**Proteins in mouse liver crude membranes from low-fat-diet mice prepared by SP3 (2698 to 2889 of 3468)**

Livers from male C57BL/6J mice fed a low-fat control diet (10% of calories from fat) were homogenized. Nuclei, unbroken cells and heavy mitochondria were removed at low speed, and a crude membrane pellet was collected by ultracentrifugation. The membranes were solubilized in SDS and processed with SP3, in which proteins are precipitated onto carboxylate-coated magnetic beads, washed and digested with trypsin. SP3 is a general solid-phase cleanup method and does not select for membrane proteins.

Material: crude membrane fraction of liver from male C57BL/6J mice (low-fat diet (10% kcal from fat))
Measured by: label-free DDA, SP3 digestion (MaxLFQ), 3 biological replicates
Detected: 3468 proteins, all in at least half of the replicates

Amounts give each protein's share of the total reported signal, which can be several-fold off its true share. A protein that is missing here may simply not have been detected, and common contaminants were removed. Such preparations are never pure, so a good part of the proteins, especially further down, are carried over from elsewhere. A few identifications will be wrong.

rank	gene	accession	description	share (ppm)	found_in	usual_location
2698	Hmgn2	P09602	Non-histone chromosomal protein HMG-17	16	3/3	nucleus and cytoplasm
2699	Nnmt	O55239	Nicotinamide N-methyltransferase	16	3/3	cytoplasm
2700	Mylk	Q6PDN3	Myosin light chain kinase, smooth muscle	16	3/3	cytoplasm and cell projection
2701	Amdhd2	Q8JZV7	N-acetylglucosamine-6-phosphate deacetylase	15	3/3	
2702	Nlrx1	Q3TL44	NLR family member X1	15	2/3	mitochondrion
2703	F9	P16294	Coagulation factor IX	15	3/3	secreted
2704	Tinagl1	Q99JR5	Tubulointerstitial nephritis antigen-like	15	3/3	secreted
2705	Insr	P15208	Insulin receptor	15	3/3	cell membrane and recycling endosome membrane
2706	Hint3	Q9CPS6	Adenosine 5'-monophosphoramidase HINT3	15	3/3	cytoplasm and nucleus
2707	Efr3a	Q8BG67	Protein EFR3 homolog A	15	3/3	cell membrane and cytoplasm
2708	Parl	Q5XJY4	Presenilin-associated rhomboid-like protein, mitochondrial	15	3/3	mitochondrion and nucleus
2709	Acbd3	Q8BMP6	Golgi resident protein GCP60	15	3/3	Golgi and mitochondrion
2710	Nudcd1	Q6PIP5	NudC domain-containing protein 1	15	3/3	cytoplasm and nucleus
2711	Myo1e	E9Q634	Unconventional myosin-Ie	15	3/3	cytoplasm and cell junction
2712	Mrpl53	Q9D1H8	Large ribosomal subunit protein mL53	15	2/3	mitochondrion
2713	Cbr3	Q8K354	Carbonyl reductase [NADPH] 3	15	2/3	cytoplasm
2714	Snrpc	Q62241	U1 small nuclear ribonucleoprotein C	15	2/3	nucleus
2715	Dnajc25	A2ALW5	DnaJ homolog subfamily C member 25	15	3/3	membrane
2716	Cd68	P31996	Macrosialin	15	2/3	endosome membrane and lysosome
2717	Smpdl3a	P70158	Cyclic GMP-AMP phosphodiesterase SMPDL3A	15	3/3	secreted
2718	Tial1	P70318	Nucleolysin TIAR	15	3/3	nucleus and cytoplasm
2719	Tjp2	Q9Z0U1	Tight junction protein 2	15	3/3	cell junction and adherens junction
2720	Fbxo3	Q9DC63	F-box only protein 3	15	3/3	nucleus
2721	Tmx3	Q8BXZ1	Protein disulfide-isomerase TMX3	15	3/3	endoplasmic reticulum
2722	Zbtb8os	Q505B7	Protein archease	15	3/3	
2723	Smu1	Q3UKJ7	WD40 repeat-containing protein SMU1	15	3/3	cytoplasm and nucleus
2724	Sdc1	P18828	Syndecan-1	15	2/3	membrane and secreted
2725	Tpd52	Q62393	Tumor protein D52	15	3/3	
2726	P01796	P01796	Ig heavy chain V-III region A4	15	3/3	
2727	Rbmx	Q9WV02	RNA-binding motif protein, X chromosome	15	2/3	nucleus
2728	Sec16b	Q91XT4	Protein transport protein Sec16B	15	3/3	endoplasmic reticulum and Golgi
2729	Isca2	Q9DCB8	Iron-sulfur cluster assembly 2 homolog, mitochondrial	15	3/3	mitochondrion
2730	Dpy19l1	A6X919	Protein C-mannosyl-transferase DPY19L1	15	3/3	endoplasmic reticulum
2731	Lancl1	O89112	Glutathione S-transferase LANCL1	15	3/3	cytoplasm and cell membrane
2732	Nup93	Q8BJ71	Nuclear pore complex protein Nup93	15	3/3	nucleus and nuclear pore complex
2733	Mecp2	Q9Z2D6	Methyl-CpG-binding protein 2	15	3/3	nucleus
2734	Map2k3	O09110	Dual specificity mitogen-activated protein kinase kinase 3	15	3/3	
2735	Hectd3	Q3U487	E3 ubiquitin-protein ligase HECTD3	15	3/3	cytoplasm and perinuclear region
2736	Actn2	Q9JI91	Alpha-actinin-2	15	2/3	cytoplasm and myofibril
2737	Crkl	P47941	Crk-like protein	15	3/3	
2738	Efhd2	Q9D8Y0	EF-hand domain-containing protein D2	15	3/3	membrane raft
2739	Comtd1	Q8BIG7	Catechol O-methyltransferase domain-containing protein 1	15	3/3	membrane
2740	Agt	P11859	Angiotensinogen	15	3/3	secreted
2741	Spg7	Q3ULF4	Mitochondrial inner membrane m-AAA protease component paraplegin	15	3/3	mitochondrion
2742	Klc4	Q9DBS5	Kinesin light chain 4	15	3/3	cytoplasm and cytoskeleton
2743	Spryd7	Q3TFQ1	SPRY domain-containing protein 7	15	3/3	
2744	Steap3	Q8CI59	Metalloreductase STEAP3	15	3/3	endosome membrane
2745	Osbpl9	A2A8Z1	Oxysterol-binding protein-related protein 9	15	2/3	late endosome membrane and Golgi
2746	Vps13c	Q8BX70	Intermembrane lipid transfer protein VPS13C	15	3/3	mitochondrion and lipid droplet
2747	Pttg1ip	Q8R143	Pituitary tumor-transforming gene 1 protein-interacting protein	15	3/3	cell membrane and cytoplasm
2748	Gpld1	O70362	Phosphatidylinositol-glycan-specific phospholipase D	15	3/3	secreted
2749	Mrpl34	Q99N91	Large ribosomal subunit protein bL34m	14	3/3	mitochondrion
2750	Fam114a2	Q8VE88	Protein FAM114A2	14	3/3	
2751	Dusp23	Q6NT99	Dual specificity protein phosphatase 23	14	3/3	cytoplasm and cytosol
2752	Cda	P56389	Cytidine deaminase	14	3/3	
2753	Ggact	Q923B0	Gamma-glutamylaminecyclotransferase	14	3/3	
2754	Rab4a	P56371	Ras-related protein Rab-4A	14	2/3	membrane and cytoplasm
2755	Uap1l1	Q3TW96	UDP-N-acetylhexosamine pyrophosphorylase-like protein 1	14	3/3	
2756	Pigk	Q9CXY9	GPI-anchor transamidase	14	3/3	endoplasmic reticulum
2757	Creld2	Q9CYA0	Protein disulfide isomerase Creld2	14	3/3	endoplasmic reticulum
2758	Prxl2b	Q9DB60	Prostamide/prostaglandin F synthase	14	3/3	cytoplasm and cytosol
2759	Acp2	P24638	Lysosomal acid phosphatase	14	2/3	lysosome
2760	Aldoc	P05063	Fructose-bisphosphate aldolase C	14	3/3	
2761	Slc25a16	Q8C0K5	Solute carrier family 25 member 16	14	3/3	mitochondrion
2762	Numa1	E9Q7G0	Nuclear mitotic apparatus protein 1	14	3/3	nucleus and nucleoplasm
2763	Atp5if1	O35143	ATPase inhibitor, mitochondrial	14	3/3	mitochondrion
2764	Ninj1	O70131	Ninjurin-1	14	2/3	cell membrane and synaptic cell membrane
2765	Erc1	Q99MI1	ELKS/Rab6-interacting/CAST family member 1	14	3/3	cytoplasm and cytoskeleton
2766	Slco2a1	Q9EPT5	Solute carrier organic anion transporter family member 2A1	14	3/3	cell membrane and basal cell membrane
2767	Commd6	Q3V4B5	COMM domain-containing protein 6	14	3/3	nucleus and cytoplasm
2768	Dynlt3	P56387	Dynein light chain Tctex-type 3	14	3/3	nucleus and cytoplasm
2769	Gna13	P27601	Guanine nucleotide-binding protein subunit alpha-13	14	2/3	membrane and melanosome
2770	Acyp1	P56376	Acylphosphatase-1	14	3/3	
2771	Iqgap1	Q9JKF1	Ras GTPase-activating-like protein IQGAP1	14	3/3	cell membrane and nucleus
2772	Hcfc1	Q61191	Host cell factor 1	14	3/3	nucleus and cytoplasm
2773	Gstm5	P48774	Glutathione S-transferase Mu 5	14	3/3	cytoplasm
2774	Csk	P41241	Tyrosine-protein kinase CSK	14	3/3	cytoplasm and cell membrane
2775	Xrcc5	P27641	X-ray repair cross-complementing protein 5	14	3/3	nucleus and nucleolus
2776	Ints3	Q7TPD0	Integrator complex subunit 3	14	3/3	nucleus and cytoplasm
2777	Yars2	Q8BYL4	Tyrosine--tRNA ligase, mitochondrial	14	3/3	mitochondrion
2778	S100a6	P14069	Protein S100-A6	14	2/3	nucleus and cytoplasm
2779	Myo1d	Q5SYD0	Unconventional myosin-Id	14	3/3	cytoplasm and perikaryon
2780	Adprs	Q8CG72	ADP-ribosylhydrolase ARH3	14	3/3	nucleus and cytoplasm
2781	Parp1	P11103	Poly [ADP-ribose] polymerase 1	14	3/3	chromosome and nucleus
2782	Hgs	Q99LI8	Hepatocyte growth factor-regulated tyrosine kinase substrate	14	3/3	cytoplasm and early endosome membrane
2783	Baiap2l1	Q9DBJ3	BAR/IMD domain-containing adapter protein 2-like 1	14	3/3	cytoplasm and cytoskeleton
2784	Pla2g15	Q8VEB4	Lysosomal phospholipase A and acyltransferase	14	3/3	secreted and lysosome
2785	Cnn3	Q9DAW9	Calponin-3	14	3/3	
2786	Cdc42bpb	Q7TT50	Serine/threonine-protein kinase MRCK beta	14	3/3	cytoplasm and cell membrane
2787	Isoc2b	Q9DCC7	Isochorismatase domain-containing protein 2B	14	2/3	cytoplasm and nucleus
2788	Nagk	Q9QZ08	N-acetyl-D-glucosamine kinase	14	2/3	
2789	Arrb2	Q91YI4	Beta-arrestin-2	14	3/3	cytoplasm and nucleus
2790	Rsl1d1	Q8BVY0	Ribosomal L1 domain-containing protein 1	14	3/3	nucleus and nucleolus
2791	Sdr39u1	Q5M8N4	Epimerase family protein SDR39U1	14	3/3	
2792	Tcerg1	Q8CGF7	Transcription elongation regulator 1	14	3/3	nucleus
2793	Pf4	Q9Z126	Platelet factor 4	14	3/3	secreted
2794	Kif21a	Q9QXL2	Kinesin-like protein KIF21A	14	2/3	cytoplasm and cytoskeleton
2795	Golim4	Q8BXA1	Golgi integral membrane protein 4	13	3/3	Golgi and endosome membrane
2796	Dnajb12	Q9QYI4	DnaJ homolog subfamily B member 12	13	3/3	endoplasmic reticulum and nucleus
2797	Lamtor4	Q8CF66	Ragulator complex protein LAMTOR4	13	2/3	lysosome
2798	Hdac2	P70288	Histone deacetylase 2	13	3/3	nucleus and cytoplasm
2799	Bag6	Q9Z1R2	Large proline-rich protein BAG6	13	3/3	cytoplasm and cytosol
2800	Eif1a	Q60872	Eukaryotic translation initiation factor 1A	13	3/3	cytoplasm
2801	Nrdc	Q8BHG1	Nardilysin	13	3/3	mitochondrion and cell projection
2802	Myl2	P51667	Myosin regulatory light chain 2, ventricular/cardiac muscle isoform	13	2/3	cytoplasm and myofibril
2803	Stk4	Q9JI11	Serine/threonine-protein kinase 4	13	2/3	cytoplasm and nucleus
2804	Nmral1	Q8K2T1	NmrA-like family domain-containing protein 1	13	3/3	cytoplasm and perinuclear region
2805	Rbbp7	Q60973	Histone-binding protein RBBP7	13	3/3	nucleus
2806	Bccip	Q9CWI3	BRCA2 and CDKN1A-interacting protein	13	3/3	nucleus and cytoplasm
2807	Irf3	P70671	Interferon regulatory factor 3	13	3/3	cytoplasm and nucleus
2808	Aurkaip1	Q9DCJ7	Small ribosomal subunit protein mS38	13	3/3	mitochondrion and nucleus
2809	Cdh13	Q9WTR5	Cadherin-13	13	3/3	cell membrane and cytoplasm
2810	Vps26c	O35075	Vacuolar protein sorting-associated protein 26C	13	3/3	endosome
2811	Pemt	Q61907	Phosphatidylethanolamine N-methyltransferase	13	3/3	endoplasmic reticulum and mitochondrion
2812	Slc25a44	Q8BGF9	Solute carrier family 25 member 44	13	2/3	mitochondrion
2813	Bzw2	Q91VK1	eIF5-mimic protein 1	13	3/3	cytoplasm
2814	Tor1b	Q9ER41	Torsin-1B	13	3/3	endoplasmic reticulum and nucleus
2815	Timm21	Q8CCM6	Mitochondrial import inner membrane translocase subunit Tim21	13	3/3	mitochondrion
2816	Kctd12	Q6WVG3	BTB/POZ domain-containing protein KCTD12	13	3/3	presynaptic cell membrane and postsynaptic cell membrane
2817	Ier3ip1	Q9CR20	Immediate early response 3-interacting protein 1	13	3/3	endoplasmic reticulum
2818	Mta2	Q9R190	Metastasis-associated protein MTA2	13	3/3	nucleus
2819	Ppm1f	Q8CGA0	Protein phosphatase 1F	13	3/3	
2820	Commd2	Q8BXC6	COMM domain-containing protein 2	13	3/3	cytoplasm
2821	Mob1b	Q8BPB0	MOB kinase activator 1B	13	3/3	cytoplasm and nucleus
2822	Ank1	Q02357	Ankyrin-1	13	3/3	cytoplasm and cytoskeleton
2823	Pla2g6	P97819	85/88 kDa calcium-independent phospholipase A2	13	3/3	cytoplasm and cell membrane
2824	Tpr	F6ZDS4	Nucleoprotein TPR	13	3/3	nucleus and nuclear pore complex
2825	Cfi	Q61129	Complement factor I	13	2/3	secreted and extracellular space
2826	Babam2	Q8K3W0	BRISC and BRCA1-A complex member 2	13	3/3	cytoplasm and nucleus
2827	Tat	Q8QZR1	Tyrosine aminotransferase	13	3/3	
2828	Ero1a	Q8R180	ERO1-like protein alpha	13	3/3	endoplasmic reticulum and Golgi
2829	Mtres1	Q9CQF4	Mitochondrial transcription rescue factor 1	13	3/3	mitochondrion
2830	Lbr	Q3U9G9	Delta(14)-sterol reductase LBR	13	3/3	nucleus and cytoplasm
2831	Sh3glb1	Q9JK48	Endophilin-B1	13	3/3	cytoplasm and Golgi
2832	Fam114a1	Q9D281	Protein Noxp20	13	3/3	cytoplasm
2833	Sult1c2	Q9D939	Sulfotransferase 1C2	13	2/3	cytoplasm and lysosome
2834	Rnf149	Q3U2C5	E3 ubiquitin-protein ligase RNF149	13	3/3	membrane
2835	Vamp7	P70280	Vesicle-associated membrane protein 7	13	3/3	cytoplasmic vesicle and secretory vesicle membrane
2836	Plbd2	Q3TCN2	Putative phospholipase B-like 2	13	3/3	lysosome
2837	Lrrfip1	Q3UZ39	Leucine-rich repeat flightless-interacting protein 1	13	3/3	nucleus and cytoplasm
2838	Cnbp	P53996	CCHC-type zinc finger nucleic acid binding protein	13	3/3	nucleus and cytoplasm
2839	Itgb2	P11835	Integrin beta-2	13	2/3	cell membrane and membrane raft
2840	Galk2	Q68FH4	N-acetylgalactosamine kinase	13	3/3	
2841	Trim25	Q61510	E3 ubiquitin/ISG15 ligase TRIM25	13	3/3	cytoplasm and stress granule
2842	Slc30a7	Q9JKN1	Zinc transporter 7	13	3/3	Golgi and cytoplasmic vesicle
2843	Ube2z	Q3UE37	Ubiquitin-conjugating enzyme E2 Z	13	3/3	cytoplasm and nucleus
2844	Map2k4	P47809	Dual specificity mitogen-activated protein kinase kinase 4	13	2/3	cytoplasm and nucleus
2845	Mapre3	Q6PER3	Microtubule-associated protein RP/EB family member 3	13	3/3	cytoplasm and cytoskeleton
2846	F11r	O88792	Junctional adhesion molecule A	13	3/3	cell junction and tight junction
2847	Serpina1e	Q00898	Alpha-1-antitrypsin 1-5	12	2/3	secreted
2848	Gatd1	Q8BFQ8	Glutamine amidotransferase-like class 1 domain-containing protein 1	12	3/3	secreted and early endosome
2849	Tuba3a	P05214	Tubulin alpha-3 chain	12	3/3	cytoplasm and cytoskeleton
2850	Slco1a4	Q9EP96	Solute carrier organic anion transporter family member 1A4	12	3/3	cell membrane
2851	Fbxo22	Q78JE5	F-box only protein 22	12	3/3	cytoplasm and myofibril
2852	Srsf5	O35326	Serine/arginine-rich splicing factor 5	12	2/3	nucleus
2853	Dhodh	O35435	Dihydroorotate dehydrogenase (quinone), mitochondrial	12	3/3	mitochondrion
2854	Abhd2	Q9QXM0	Monoacylglycerol lipase ABHD2	12	2/3	cell membrane and cytoplasmic vesicle
2855	Fscn1	Q61553	Fascin	12	3/3	cytoplasm and cytosol
2856	Chil3	O35744	Chitinase-like protein 3	12	3/3	secreted and rough endoplasmic reticulum lumen
2857	Pex13	Q9D0K1	Peroxisomal membrane protein PEX13	12	3/3	peroxisome
2858	Vps45	P97390	Vacuolar protein sorting-associated protein 45	12	3/3	Golgi and endosome membrane
2859	Gar1	Q9CY66	H/ACA ribonucleoprotein complex subunit 1	12	3/3	nucleus and nucleolus
2860	Afdn	Q9QZQ1	Afadin	12	3/3	cell junction and adherens junction
2861	Septin8	Q8CHH9	Septin-8	12	2/3	cytoplasm and cytoskeleton
2862	Kdsr	Q6GV12	3-ketodihydrosphingosine reductase	12	3/3	endoplasmic reticulum
2863	Trmt10c	Q3UFY8	tRNA methyltransferase 10 homolog C	12	3/3	mitochondrion
2864	Fkbp15	Q6P9Q6	FK506-binding protein 15	12	3/3	cytoplasm and cell projection
2865	Mcam	Q8R2Y2	Cell surface glycoprotein MUC18	12	3/3	membrane
2866	Hnrnpul1	Q8VDM6	Heterogeneous nuclear ribonucleoprotein U-like protein 1	12	3/3	nucleus
2867	Araf	P04627	Serine/threonine-protein kinase A-Raf	12	3/3	
2868	Cnot1	Q6ZQ08	CCR4-NOT transcription complex subunit 1	12	3/3	cytoplasm and p-body
2869	Ppat	Q8CIH9	Amidophosphoribosyltransferase	12	2/3	
2870	Tmem38b	Q9DAV9	Trimeric intracellular cation channel type B	12	2/3	endoplasmic reticulum
2871	Prmt5	Q8CIG8	Protein arginine N-methyltransferase 5	12	3/3	cytoplasm and nucleus
2872	Mospd2	Q9CWP6	Motile sperm domain-containing protein 2	12	3/3	endoplasmic reticulum
2873	Habp4	Q9JKS5	Intracellular hyaluronan-binding protein 4	12	3/3	nucleus and cytoplasm
2874	Tmlhe	Q91ZE0	Trimethyllysine dioxygenase, mitochondrial	12	2/3	mitochondrion
2875	Scyl2	Q8CFE4	SCY1-like protein 2	12	3/3	cytoplasmic vesicle and clathrin-coated vesicle
2876	Safb	D3YXK2	Scaffold attachment factor B1	12	3/3	nucleus
2877	Vbp1	P61759	Prefoldin subunit 3	12	2/3	cytoplasm and nucleus
2878	Srd5a1	Q68FF9	3-oxo-5-alpha-steroid 4-dehydrogenase 1	12	3/3	microsome membrane and endoplasmic reticulum
2879	Rai14	Q9EP71	Ankycorbin	12	3/3	cytoplasm and cytoskeleton
2880	Itpr2	Q9Z329	Inositol 1,4,5-trisphosphate-gated calcium channel ITPR2	12	3/3	endoplasmic reticulum and cytoplasmic vesicle
2881	Chac2	Q9CQG1	Putative glutathione-specific gamma-glutamylcyclotransferase 2	12	3/3	cytoplasm and cytosol
2882	Clec4g	Q8BNX1	C-type lectin domain family 4 member G	12	3/3	cell membrane
2883	Ptpn6	P29351	Tyrosine-protein phosphatase non-receptor type 6	12	3/3	cytoplasm and nucleus
2884	Eng	Q63961	Endoglin	12	3/3	cell membrane
2885	Nsun2	Q1HFZ0	RNA cytosine C(5)-methyltransferase NSUN2	12	3/3	nucleus and nucleolus
2886	Ogfr	Q99PG2	Opioid growth factor receptor	12	3/3	cytoplasm and nucleus
2887	Smap1	Q91VZ6	Stromal membrane-associated protein 1	12	2/3	cell membrane
2888	Xpo7	Q9EPK7	Exportin-7	12	3/3	cytoplasm and nucleus
2889	Ppp2r5e	Q61151	Serine/threonine-protein phosphatase 2A 56 kDa regulatory subunit epsilon isoform	12	3/3	cytoplasm